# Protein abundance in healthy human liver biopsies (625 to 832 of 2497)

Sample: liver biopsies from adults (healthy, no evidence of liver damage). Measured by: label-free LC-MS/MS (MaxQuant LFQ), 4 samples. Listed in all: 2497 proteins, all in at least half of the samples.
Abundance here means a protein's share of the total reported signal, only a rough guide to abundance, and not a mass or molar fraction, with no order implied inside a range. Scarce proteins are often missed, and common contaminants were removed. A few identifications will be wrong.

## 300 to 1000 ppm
gene	accession	protein
ANXA1	P04083	Annexin A1
CYP2D6	P10635	Cytochrome P450 2D6
GSTA3	Q5JW85	Glutathione S-transferase
HNRNPD	Q14103	Heterogeneous nuclear ribonucleoprotein D0
HSD17B11	Q8NBQ5	Estradiol 17-beta-dehydrogenase 11
NIPSNAP3A	Q9UFN0	Protein NipSnap homolog 3A
PCBP1	Q15365	Poly(rC)-binding protein 1
PNP	P00491	Purine nucleoside phosphorylase
PTGR2	Q8N8N7	Prostaglandin reductase 2
TMT1B	Q6UX53	Thiol S-methyltransferase TMT1B
TTC38	A9UJP8	Tetratricopeptide repeat protein 38
TUBA4A	P68366	Tubulin alpha-4A chain
TUBB2A	Q13885	Tubulin beta-2A chain
VDAC3	Q9Y277	Non-selective voltage-gated ion channel VDAC3
YBX1	P67809	Y-box-binding protein 1

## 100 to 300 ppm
gene	accession	name
A2KBC6	A2KBC6	Anti-FactorVIII scFv
ABCA1	O95477	Phospholipid-transporting ATPase ABCA1
ABCD3	P28288	ATP-binding cassette sub-family D member 3
ABHD10	Q9NUJ1	Palmitoyl-protein thioesterase ABHD10, mitochondrial
ACSF2	Q96CM8	Medium-chain acyl-CoA ligase ACSF2, mitochondrial
ACSL5	Q9ULC5	Long-chain-fatty-acid--CoA ligase 5
ACTR2	P61160	Actin-related protein 2
ADI1	Q9BV57	Acireductone dioxygenase
AHI1	Q8N157	Jouberin
AK1	P00568	Adenylate kinase isoenzyme 1
APEH	P13798	Acylamino-acid-releasing enzyme
ARHGDIB	P52566	Rho GDP-dissociation inhibitor 2
ARPC1A	E9PF58	Actin related protein 2/3 complex subunit 1A
ARPC3	O15145	Actin-related protein 2/3 complex subunit 3
ARPC5	O15511	Actin-related protein 2/3 complex subunit 5
ASMTL	O95671	Probable bifunctional dTTP/UTP pyrophosphatase/methyltransferase protein
ASPDH	A6ND91	Aspartate dehydrogenase domain-containing protein
ATP1A1	P05023	Sodium/potassium-transporting ATPase subunit alpha-1
ATP2A2	P16615	Sarcoplasmic/endoplasmic reticulum calcium ATPase 2
ATP5PB	P24539	ATP synthase peripheral stalk subunit b, mitochondrial
ATP5PD	O75947	ATP synthase peripheral stalk subunit d, mitochondrial
B2R8I2	B2R8I2	Histidine-rich glycoprotein
BDH2	Q9BUT1	Dehydrogenase/reductase SDR family member 6
BGN	P21810	Biglycan
BSG	P35613	Basigin
CALU	O43852	Calumenin
CAND1	Q86VP6	Cullin-associated NEDD8-dissociated protein 1
CAPNS1	P04632	Calpain small subunit 1
CASKIN2	Q8WXE0	Caskin-2
CBR4	Q8N4T8	3-oxoacyl-[acyl-carrier-protein] reductase
CCT4	P50991	T-complex protein 1 subunit delta
CCT8	P50990	T-complex protein 1 subunit theta
CD99	P14209	CD99 antigen
CDC42	P60953	Cell division control protein 42 homolog
CFB	P00751	Complement factor B
CGNL1	Q0VF96	Cingulin-like protein 1
CHCHD2/CHCHD2P9	Q9Y6H1	Coiled-coil-helix-coiled-coil-helix domain-containing protein 2
CLIC4	Q9Y696	Chloride intracellular channel protein 4
CNPY2	Q9Y2B0	Protein canopy homolog 2
COL18A1	P39060	Collagen alpha-1(XVIII) chain
COL1A1	D3DTX7	
COL6A1	P12109	Collagen alpha-1(VI) chain
COPB1	P53618	Coatomer subunit beta
COPZ1	P61923	Coatomer subunit zeta-1
CORO1B	Q9BR76	Coronin-1B
COX6B1	P14854	Cytochrome c oxidase subunit 6B1
COX7A2	P14406	Cytochrome c oxidase subunit 7A2, mitochondrial
CRIP2	P52943	Cysteine-rich protein 2
CSE1L	P55060	Exportin-2
CTNNA1	P35221	Catenin alpha-1
CYP2A6	P11509	Cytochrome P450 2A6
CYP2B6	P20813	Cytochrome P450 2B6
DARS1	P14868	Aspartate--tRNA ligase, cytoplasmic
DBT	P11182	Lipoamide acyltransferase component of branched-chain alpha-keto acid dehydrogenase complex, mitochondrial
DDB1	Q16531	DNA damage-binding protein 1
DDX39B	Q13838	Spliceosome RNA helicase DDX39B
DECR2	Q9NUI1	Peroxisomal 2,4-dienoyl-CoA reductase [(3E)-enoyl-CoA-producing]
DHTKD1	Q96HY7	2-oxoadipate dehydrogenase complex component E1
DLST	P36957	Dihydrolipoyllysine-residue succinyltransferase component of 2-oxoglutarate dehydrogenase complex, mitochondrial
DNPEP	Q9ULA0	Aspartyl aminopeptidase
DYNC1H1	Q14204	Cytoplasmic dynein 1 heavy chain 1
EBP	Q15125	3-beta-hydroxysteroid-Delta(8),Delta(7)-isomerase
ECHDC1	Q9NTX5	Ethylmalonyl-CoA decarboxylase
EEA1	Q15075	Early endosome antigen 1
EIF2S1	P05198	Eukaryotic translation initiation factor 2 subunit 1
EIF2S3/EIF2S3B	P41091	Eukaryotic translation initiation factor 2 subunit 3
ENTPD5	O75356	Nucleoside diphosphate phosphatase ENTPD5
EPRS1	P07814	Bifunctional glutamate/proline--tRNA ligase
ETHE1	O95571	Persulfide dioxygenase ETHE1, mitochondrial
FAM162A	Q96A26	Protein FAM162A
FERMT2	Q96AC1	Fermitin family homolog 2
FLNA	P21333	Filamin-A
GAA	P10253	Lysosomal alpha-glucosidase
GALM	Q96C23	Galactose mutarotase
GCLC	P48506	Glutamate--cysteine ligase catalytic subunit
GGH	Q92820	Gamma-glutamyl hydrolase
GNAI2	P04899	Guanine nucleotide-binding protein G(i) subunit alpha-2
GPHN	Q9NQX3	Gephyrin
GRPEL1	Q9HAV7	GrpE protein homolog 1, mitochondrial
GSTM1	P09488	Glutathione S-transferase Mu 1
HAL	P42357	Histidine ammonia-lyase
HLA-DRA	P01903	HLA class II histocompatibility antigen, DR alpha chain
HNRNPA1/HNRNPA1L2	P09651	Heterogeneous nuclear ribonucleoprotein A1
HNRNPC	P07910	Heterogeneous nuclear ribonucleoproteins C1/C2
HPRT1	P00492	Hypoxanthine-guanine phosphoribosyltransferase
HSD17B12	Q53GQ0	Very-long-chain 3-oxoacyl-CoA reductase
IARS2	Q9NSE4	Isoleucine--tRNA ligase, mitochondrial
IMMT	Q16891	MICOS complex subunit MIC60
IQGAP1	P46940	Ras GTPase-activating-like protein IQGAP1
ITIH1	P19827	Inter-alpha-trypsin inhibitor heavy chain H1
KARS1	Q15046	Lysine--tRNA ligase
KPNB1	Q14974	Importin subunit beta-1
KRT18	P05783	Keratin, type I cytoskeletal 18
LCP1	P13796	Plastin-2
LONP1	P36776	Lon protease homolog, mitochondrial
LRRC59	Q96AG4	Leucine-rich repeat-containing protein 59
LTA4H	P09960	Leukotriene A-4 hydrolase
MCCC1	Q96RQ3	Methylcrotonoyl-CoA carboxylase subunit alpha, mitochondrial
MOGS	Q13724	Mannosyl-oligosaccharide glucosidase
MTAP	Q13126	S-methyl-5'-thioadenosine phosphorylase
MTARC2	Q969Z3	Mitochondrial amidoxime reducing component 2
MTDH	Q86UE4	Protein LYRIC
MVK	Q03426	Mevalonate kinase
NACA	Q13765	Nascent polypeptide-associated complex subunit alpha
NDRG1	Q92597	Protein NDRG1
NDUFV2	P19404	NADH dehydrogenase [ubiquinone] flavoprotein 2, mitochondrial
NHERF1	O14745	Na(+)/H(+) exchange regulatory cofactor NHE-RF1
NQO2	P16083	Ribosyldihydronicotinamide dehydrogenase [quinone]
NUCB1	Q02818	Nucleobindin-1
OAT	P04181	Ornithine aminotransferase, mitochondrial
OGDH	Q02218	2-oxoglutarate dehydrogenase complex component E1
OPLAH	O14841	5-oxoprolinase
ORM2	P19652	Alpha-1-acid glycoprotein 2
PA2G4	Q9UQ80	Proliferation-associated protein 2G4
PABPC1	P11940	Polyadenylate-binding protein 1
PAFAH1B1	P43034	Platelet-activating factor acetylhydrolase IB subunit beta
PAFAH1B2	P68402	Platelet-activating factor acetylhydrolase IB subunit alpha2
PCMT1	P22061	Protein-L-isoaspartate(D-aspartate) O-methyltransferase
PCYT2	Q99447	Ethanolamine-phosphate cytidylyltransferase
PDCD6IP	Q8WUM4	Programmed cell death 6-interacting protein
PGLS	O95336	6-phosphogluconolactonase
PGM3	O95394	Phosphoacetylglucosamine mutase
PGRMC2	O15173	Membrane-associated progesterone receptor component 2
PHYH	O14832	Phytanoyl-CoA dioxygenase, peroxisomal
PLG	P00747	Plasminogen
PPA2	Q9H2U2	Inorganic pyrophosphatase 2, mitochondrial
PPP1R7	Q15435	Protein phosphatase 1 regulatory subunit 7
PRKAR2A	P13861	cAMP-dependent protein kinase type II-alpha regulatory subunit
PRKDC	P78527	DNA-dependent protein kinase catalytic subunit
PSMA4	P25789	Proteasome subunit alpha type-4
PSMB2	P49721	Proteasome subunit beta type-2
PSMB7	Q99436	Proteasome subunit beta type-7
PSMC2	P35998	26S proteasome regulatory subunit 7
PSMD11	O00231	26S proteasome non-ATPase regulatory subunit 11
PSMD13	Q9UNM6	26S proteasome non-ATPase regulatory subunit 13
PSMD6	Q15008	26S proteasome non-ATPase regulatory subunit 6
Q53FB6	Q53FB6	aldehyde dehydrogenase (NAD(+))
QPRT	Q15274	Nicotinate-nucleotide pyrophosphorylase [carboxylating]
RAB1B	Q9H0U4	Ras-related protein Rab-1B
RAB5C	P51148	Ras-related protein Rab-5C
RAB7A	P51149	Ras-related protein Rab-7a
RAD23B	P54727	UV excision repair protein RAD23 homolog B
RBBP9	O75884	Serine hydrolase RBBP9
RBKS	Q9H477	Ribokinase
RDH11	Q8TC12	Retinol dehydrogenase 11
RER1	O15258	Protein RER1
RNPEP	Q9H4A4	Aminopeptidase B
RPL18A	Q02543	Large ribosomal subunit protein eL20
RPL27	P61353	Large ribosomal subunit protein eL27
RPL6	Q02878	Large ribosomal subunit protein eL6
RPL9	P32969	Large ribosomal subunit protein uL6
RPLP0	P05388	Large ribosomal subunit protein uL10
RPS12	P25398	Small ribosomal subunit protein eS12
RPS13	P62277	Small ribosomal subunit protein uS15
RPS16	P62249	Small ribosomal subunit protein uS9
RPS17	P08708	Small ribosomal subunit protein eS17
RPS6	P62753	Small ribosomal subunit protein eS6
RPS6KA1	Q15418	Ribosomal protein S6 kinase alpha-1
S100A11	P31949	Protein S100-A11
SCCPDH	Q8NBX0	Saccharopine dehydrogenase-like oxidoreductase
SCLY	Q96I15	Selenocysteine lyase
SDSL	Q96GA7	Serine dehydratase-like
SEC22B	O75396	Vesicle-trafficking protein SEC22b
SEPHS2	Q99611	Selenide, water dikinase 2
SEPTIN11	Q9NVA2	Septin-11
SEPTIN2	Q15019	Septin-2
SEPTIN7	Q16181	Septin-7
SFPQ	P23246	Splicing factor, proline- and glutamine-rich
SH3BGRL3	Q9H299	SH3 domain-binding glutamic acid-rich-like protein 3
SNRPA	P09012	U1 small nuclear ribonucleoprotein A
SPRYD4	Q8WW59	SPRY domain-containing protein 4
SQOR	Q9Y6N5	Sulfide:quinone oxidoreductase, mitochondrial
STARD10	Q9Y365	START domain-containing protein 10
STT3A	P46977	Dolichyl-diphosphooligosaccharide--protein glycosyltransferase subunit STT3A
SUB1	P53999	Activated RNA polymerase II transcriptional coactivator p15
SULT1B1	O43704	Sulfotransferase 1B1
SYNCRIP	O60506	Heterogeneous nuclear ribonucleoprotein Q
TAGLN	Q01995	Transgelin
TMED9	Q9BVK6	Transmembrane emp24 domain-containing protein 9
TMPO	P42166	Lamina-associated polypeptide 2, isoform alpha
TPP2	P29144	Tripeptidyl-peptidase 2
TPT1	P13693	Translationally-controlled tumor protein
TRAP1	Q12931	Heat shock protein 75 kDa, mitochondrial
TSFM	P43897	Elongation factor Ts, mitochondrial
TSN	Q15631	Translin
TXN2	Q99757	Thioredoxin, mitochondrial
TYMP	P19971	Thymidine phosphorylase
UFM1	P61960	Ubiquitin-fold modifier 1
UGT2B4	P06133	UDP-glucuronosyltransferase 2B4
UQCRFS1/UQCRFS1P1	P47985	Cytochrome b-c1 complex subunit Rieske, mitochondrial
USO1	O60763	General vesicular transport factor p115
VAT1	Q99536	Synaptic vesicle membrane protein VAT-1 homolog
XRCC6	P12956	X-ray repair cross-complementing protein 6